Homo sapiens ASPA (Aspartoacylase)

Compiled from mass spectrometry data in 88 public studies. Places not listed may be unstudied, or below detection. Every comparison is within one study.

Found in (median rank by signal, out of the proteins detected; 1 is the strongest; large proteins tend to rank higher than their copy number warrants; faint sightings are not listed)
  kidney tubulointerstitium  no. 1100 of 6800 (1 study)
  cultured adipocytes  no. 1200 of 6000 (1 study)
  vestibular schwannoma  no. 360 of 530 (1 study)
  premotor cortex  no. 960 of 3700 (1 study)
  white matter  no. 850 of 2600 (5 studies, 410 to 1000)
  prostate  no. 850 of 2500 (1 study)
  seminal vesicle  no. 790 of 1800 (1 study)
  temporal lobe  no. 1100 of 3800 (1 study)
  kidney  no. 1200 of 3900 (5 studies, 600 to 1400)
  type 2 skeletal muscle fibers  no. 920 of 1900 (1 study)
  hippocampus  no. 1400 of 4200 (3 studies, 1100 to 1500)
  trigeminal ganglion  no. 1100 of 2300 (1 study)
  kidney cortex  no. 1500 of 4600 (2 studies, 1300 to 1700)
  kidney tubules  no. 1600 of 5000 (1 study)
  entorhinal cortex  no. 1600 of 4800 (1 study)
  frontal cortex  no. 1400 of 3700 (5 studies, 780 to 2200)
  skeletal muscle  no. 1200 of 2600 (10 studies, middle half 900 to 1600)
  cerebral cortex  no. 1800 of 5500 (4 studies, 1300 to 2100)
  medulla oblongata  no. 1300 of 2900 (1 study)
  CA1 region of hippocampus  no. 1800 of 5300 (1 study)
  brainstem  no. 1600 of 4000 (1 study)
  skeletal muscle fibers  no. 1200 of 2300 (2 studies, 970 to 1500)
  soleus muscle  no. 1800 of 4700 (2 studies, 920 to 2600)
  motor cortex  no. 1400 of 3000 (1 study)
  parietal cortex  no. 1600 of 3700 (1 study)
  type 1 skeletal muscle fibers  no. 1200 of 1900 (1 study)
  dorsolateral prefrontal cortex  no. 1500 of 2800 (1 study)
  substantia nigra  no. 2000 of 5000 (2 studies, 1200 to 2900)
  prefrontal cortex  no. 2100 of 5100 (2 studies, 650 to 3500)
  visceral adipose tissue  no. 1500 of 2500 (1 study)
  subcutaneous adipose tissue  no. 2100 of 4800 (2 studies, 1700 to 2500)
  brain  no. 2100 of 4700 (5 studies, 880 to 2600)
  brown adipocytes  no. 1800 of 3100 (1 study)
  perirhinal cortex  no. 2300 of 4900 (1 study)
  olfactory bulb  no. 1800 of 3000 (2 studies, 1600 to 2000)
  Purkinje cells  no. 1900 of 3400 (1 study)
  synovial membrane  no. 2800 of 7000 (1 study)
  cerebellum  no. 2000 of 3800 (3 studies, 2000 to 2500)
  sperm  no. 3000 of 6800 (2 studies, 2600 to 3400)
  skeletal muscle myotubes  no. 2200 of 3400 (2 studies, 2200 to 2300)
  breast  no. 3400 of 7300 (1 study)
  urinary bladder  no. 2700 of 4600 (1 study)
  jejunal enterocytes  no. 3300 of 6200 (1 study)
  high-grade glioma  no. 2900 of 4600 (1 study)
  skin  no. 3200 of 5200 (1 study)
  liver  no. 3800 of 7000 (3 studies, 3200 to 3900)
  thoracic aorta  no. 3900 of 6800 (1 study)
  right atrium  no. 3500 of 5300 (1 study)
  left atrium  no. 3700 of 5300 (1 study)
  glioblastoma  no. 4000 of 6200 (2 studies, 1400 to 6500)
  melanoma cells  no. 4500 of 7400 (1 study)

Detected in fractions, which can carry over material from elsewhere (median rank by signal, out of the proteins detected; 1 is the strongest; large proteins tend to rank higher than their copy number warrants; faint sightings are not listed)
  brain white matter, myelin  no. 920 of 4600 (1 study)
  angular gyrus, sarkosyl-insoluble fraction  no. 1300 of 7500 (1 study)
  white matter, extracellular vesicles  no. 920 of 3500 (1 study)
  retina, lysis buffer extract  no. 1200 of 4400 (1 study)
  spinal cord, synaptoneurosomes  no. 1600 of 5500 (1 study)

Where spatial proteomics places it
  cytoplasm  liver

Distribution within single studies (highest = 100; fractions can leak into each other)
  adipocytes 100, white adipose tissue 70, stromal vascular fraction 40

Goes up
  rosiglitazone vs solvent control [adipocytes differentiated in culture from stromal vascular fraction cells of human subcutaneous adipose tissue]: 6.1× (n=7)
  early-onset Alzheimer's disease vs age-matched cognitively unimpaired younger controls [post-mortem middle temporal lobe grey matter from human donors]: 2.2× (n=11)

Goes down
  adrenocortical tumour vs normal adrenal tissue [adrenal gland tissue from children]: 2× (n=32)
  triple-negative breast tumor vs matched adjacent non-tumor tissue [surgically resected breast tissue from patients with triple-negative breast cancer]: 7.7× (n=9)
  iPSC 201B7 vs parental dermal fibroblasts [human induced pluripotent stem cells 201B7 vs human dermal fibroblasts HDF1388 in culture]: quantified only in Fibroblasts (n=3)
  squamous cell carcinoma vs adenocarcinoma [early-stage non-small cell lung cancer tumours]: 1.3× (n=32)
  large cell carcinoma vs adenocarcinoma [early-stage non-small cell lung cancer tumours]: 1.5× (n=22)
  MS chronic inactive lesion vs control white matter [laser-microdissected formalin-fixed post-mortem human brain tissue]: 7.6× (n=3)
  MS chronic inactive lesion vs MS periplaque white matter [laser-microdissected formalin-fixed post-mortem human brain tissue]: 7.3× (n=3)

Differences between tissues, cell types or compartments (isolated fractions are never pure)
  primary adipocytes vs stromal vascular fraction [Homo sapiens]: 2.2× higher (n=7)
  density fraction 4 (endo-lysosomal-enriched EVs) vs fraction 1 (plasma membrane-enriched EVs) [extracellular vesicles isolated by density gradient from postmortem brain tissue of individuals with Alzheimer's disease]: 2.9× lower (n=8)
  density fraction 7 (mitochondria-enriched EVs) vs fraction 4 (endo-lysosomal-enriched EVs) [extracellular vesicles isolated by density gradient from postmortem brain tissue of individuals with Alzheimer's disease]: 1.6× lower (n=8)
  density fraction 8 vs fraction 1 [extracellular vesicles isolated by density gradient from postmortem brain tissue of individuals with Alzheimer's disease]: 2.9× lower (n=5)
  isolated cerebral vessels vs bulk cortical tissue [cortical brain tissue of healthy adult humans]: 13× lower (n=4)
  whole adipose tissue vs stromal vascular fraction [Homo sapiens]: 1.6× higher (n=7)
  white matter vs cortex in control brain [laser-microdissected formalin-fixed post-mortem human brain tissue]: 42× higher (n=3)